**Chmp1b2 (Charged multivesicular body protein 1B2), Mus musculus [Q9CQD4]**

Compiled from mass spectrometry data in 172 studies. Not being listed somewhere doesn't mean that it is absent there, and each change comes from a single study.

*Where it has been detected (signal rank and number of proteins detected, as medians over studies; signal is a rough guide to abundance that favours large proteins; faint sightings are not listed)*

hematopoietic progenitor cells; #840 of 6600 (1 study)
primary neurons; #1000 of 9200 (1 study)
naive CD4+ T cells; #850 of 3800 (3 studies, 560 to 1100)
Paneth cells (Mus musculus with Salmonella enterica); #970 of 4600 (1 study)
CD4+ T cells; #1200 of 7100 (5 studies, 940 to 2400)
glomerulus; #1200 of 6300 (3 studies, 840 to 3200)
natural killer cells; #1100 of 4600 (1 study)
Paneth cells; #1100 of 4600 (1 study)
MEF cells; #1200 of 5100 (1 study)
kidney glomerulus; #1700 of 8800 (1 study)
pancreatic epithelial cells; #1400 of 5400 (1 study)
intestinal crypts; #1200 of 4100 (1 study)
microglia; #1600 of 6100 (4 studies, 790 to 3100)
kidney tubules; #1600 of 6100 (2 studies, 1500 to 1600)
intestine; #1900 of 7800 (2 studies, 1600 to 2200)
splenic red pulp macrophages; #1700 of 6400 (1 study)
thalamus; #2100 of 8800 (1 study)
reticulocytes; #990 of 2000 (1 study)
ovary; #2000 of 7900 (1 study)
leukemia stem cells; #1800 of 6100 (2 studies, 1600 to 1900)
peripheral nerve; #1200 of 2900 (1 study)
spleen; #2000 of 7800 (6 studies, 930 to 3100)
marginal zone B cells; #1600 of 4900 (1 study)
splenic marginal zone B cells; #1600 of 4900 (1 study)
tenocytes; #1800 of 6200 (1 study)
small intestine epithelium; #1700 of 4900 (1 study)
brain; #2000 of 6600 (12 studies, middle half 1600 to 2900)
colon; #2400 of 9400 (2 studies, 1800 to 3100)
Hepa 1-6 cells; #2200 of 7800 (1 study)
thymus; #2300 of 7900 (2 studies, 2100 to 2600)
colonic mucus; #1000 of 1500 (1 study)
T cells; #2100 of 6100 (1 study)
cerebellum; #2100 of 6000 (2 studies, 1400 to 2700)
peritoneal macrophages; #2200 of 6800 (1 study)
lung; #2500 of 8400 (5 studies, 1700 to 5600)
muscle-tendon junction; #1600 of 3400 (1 study)
oocytes; #1900 of 4700 (2 studies, 1500 to 2200)
blood progenitor cells; #2500 of 8300 (1 study)
CD8+ T cells; #2300 of 6800 (4 studies, 1000 to 4100)
mIMCD3 cells; #2100 of 5400 (1 study)
NIH-3T3 cells; #2100 of 5500 (2 studies, 910 to 3300)
sciatic nerve; #2200 of 5500 (4 studies, 1300 to 2700)
skeletal muscle; #2100 of 4900 (4 studies, 1500 to 3300)
AML cells; #2200 of 5600 (1 study)
heart; #2300 of 6000 (3 studies, 1700 to 2800)
striatum; #2700 of 7800 (3 studies, 2300 to 2900)
pancreas; #2700 of 7400 (2 studies, 2400 to 3000)
tendon; #1900 of 3600 (1 study)
hippocampus; #2400 of 6000 (9 studies, middle half 1900 to 2800)
glomerular endothelial cells; #2000 of 4000 (1 study)
mesangial cells; #1900 of 3500 (1 study)
synovial fluid cells; #1800 of 3100 (1 study)
testis; #2900 of 7800 (4 studies, 2200 to 3900)
activated CD4+ T cells; #2300 of 4600 (2 studies, 2000 to 2600)
hypothalamus; #2400 of 5200 (2 studies, 2200 to 2700)
neocortex; #2400 of 5100 (1 study)
cardiac outflow tract; #2700 of 6200 (1 study)
Ba/F3 cells; #2600 of 5700 (1 study)
liver; #2500 of 5200 (17 studies, middle half 2200 to 3300)
prefrontal cortex; #2700 of 6200 (3 studies, 2600 to 4300)
embryo head; #3000 of 7400 (1 study)
spermatogonia; #2400 of 4600 (1 study)
kidney; #3100 of 7800 (4 studies, 2100 to 6200)
dorsal root ganglion; #3200 of 7900 (3 studies, 2400 to 5200)
gastrocnemius muscle; #2300 of 4000 (2 studies, 1700 to 2800)
embryonic fibroblasts; #3100 of 7300 (6 studies, 1400 to 4800)
blood myeloid cells; #2800 of 6000 (1 study)
Th2 cells; #3100 of 7100 (1 study)
intestinal organoids; #2500 of 4600 (1 study)
embryonic stem cells; #2600 of 4900 (3 studies, 2000 to 2900)
somites; #3300 of 7500 (1 study)
cerebral cortex; #3100 of 6700 (6 studies, 1600 to 5500)
cytotoxic T cells; #3200 of 6800 (2 studies, 3100 to 3300)
posterior presomitic mesoderm; #3300 of 7400 (1 study)
hippocampal neurons; #3300 of 7300 (2 studies, 2600 to 4000)
peritoneal exudate cells; #2700 of 4700 (1 study)
anterior presomitic mesoderm; #3500 of 7500 (1 study)
peritoneal mast cells; #2800 of 4700 (1 study)
bone marrow neutrophils; #2700 of 4200 (1 study)
cortico-hippocampal neurons; #2600 of 3800 (1 study)
lineage-negative bone marrow cells; #2600 of 4000 (1 study)
retina; #2800 of 4600 (2 studies, 2600 to 3100)
left atrium; #3100 of 5500 (1 study)
right ventricle; #3000 of 5100 (1 study)
LM3 cells; #3200 of 5800 (1 study)
cancer-associated fibroblasts; #3100 of 5500 (1 study)
left ventricle; #3100 of 4900 (1 study)
BMA3.1A7 cells; #3300 of 5500 (1 study)
right atrium; #3300 of 5500 (1 study)
cortical neurons; #3600 of 6000 (3 studies, 2200 to 5500)
BV-2 cells; #4000 of 7100 (2 studies, 3400 to 4600)
γδT17 cells; #3800 of 6100 (1 study)
activated B cells; #4400 of 7800 (2 studies, 4100 to 4700)
adipose tissue; #4400 of 6500 (1 study)
spinal cord macrophages; #5500 of 8400 (1 study)

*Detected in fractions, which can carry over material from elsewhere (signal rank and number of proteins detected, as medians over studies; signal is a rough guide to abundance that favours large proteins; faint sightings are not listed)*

blood plasma, extracellular vesicles; #180 of 1500 (1 study)
brain, myelin; #260 of 1000 (1 study)
prostate dorsolateral lobe, extracellular matrix; #290 of 1200 (1 study)
T-cell blasts, exosomes; #740 of 3100 (1 study)
mesothelial cells, cytosol; #1200 of 4200 (1 study)
brain and spinal cord, myelin; #1300 of 4400 (1 study)
striatum, synaptosomes; #2300 of 7800 (1 study)

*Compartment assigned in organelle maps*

cytoplasm; liver

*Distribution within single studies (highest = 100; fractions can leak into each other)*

brain 100, liver 51, kidney 41
fractions of neural stem cells: whole 100, cytosol 84

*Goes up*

B cells purified from lymph nodes of adult C57BL/6 mice | anti-IgM + anti-CD40 + IL-4 (40 h) vs naive | quantified only in IgM + CD40 + IL-4 (n=3)
FACS-sorted blood progenitor cells from mice | GATA-2 -77 enhancer mutant vs wild type | 1.5-fold (n=3)
cultured Kras-driven mouse cancer cells (PMXS vector control line) | 24 h starvation vs untreated | 1.4-fold (n=3)
mouse embryonic fibroblasts and early iPSC colonies during reprogramming with Yamanaka factors | day 3 vs day 0 of reprogramming, wild-type | 1.9-fold (n=3)
mouse embryonic fibroblasts and early iPSC colonies during reprogramming with Yamanaka factors | day 3 vs day 0 of reprogramming, CYLD-deficient | 1.6-fold (n=3)
oocytes isolated from mouse ovaries | postnatal day 10 vs day 5 | 1.5-fold (n=6)

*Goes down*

splenic follicular B cells from mice, sorted and activated in culture with anti-IgM and IL-4 for 24 h | Myc knockout vs control | 3.1-fold (n=3)
CD8+ T cells from wild-type mice | CD3/CD28 stimulation for 48 h vs not stimulated, Foxk1 knockout | 3.4-fold (n=4)
EpCAM+ colonic epithelial cells sorted from distal colon of C57BL/6 mice | C. rodentium-attached vs non-attached cells, wild-type infection at 6 dpi | 2.1-fold (n=3)
gastrocnemius muscle of adult male mice | COX10 knockout vs wild type | 2.1-fold (n=3)
allograft tumors of mouse melanoma cells grown in C57BL/6 mice | Ndufs4 knockout vs non-targeting control | 2.2-fold (n=4)
naive CD4+ T cells purified from spleens of mice | 24 h activation with anti-CD3/CD28 vs resting, young mice | 2.2-fold (n=3)
oocytes isolated from mouse ovaries | postnatal day 5 vs day 2 | 2.2-fold (n=6)
subcutaneous white adipose tissue of male C57BL/6J mice | cold (5 °C) vs thermoneutral (30 °C), 3 weeks | 1.6-fold (n=5)

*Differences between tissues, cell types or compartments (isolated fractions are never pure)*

Mus musculus | kidney vs brain | 2.5-fold lower (n=2)
Mus musculus | liver vs brain | 2-fold lower (n=2)
mouse neural stem cells | nucleus vs whole cell input | quantified only in whole cell input (n=4)
mouse neural stem cells | nucleus vs cytosol | quantified only in cytosol (n=4)
Mus musculus | pDC vs cDC2 | 1.7-fold lower (n=4)
Mus musculus | podocytes vs endothelial cells | 1.6-fold lower (n=5)
Mus musculus T-cell blasts | TIS vs parental cell lysate | quantified only in CD4 TIS (n=3)
Mus musculus T-cell blasts | exosomes vs parental cell lysate | quantified only in CD4 exosomes (n=3)
Mus musculus T-cell blasts | TIS vs parental cell lysate | quantified only in CD8 TIS (n=3)
Mus musculus T-cell blasts | exosomes vs parental cell lysate | quantified only in CD8 exosomes (n=3)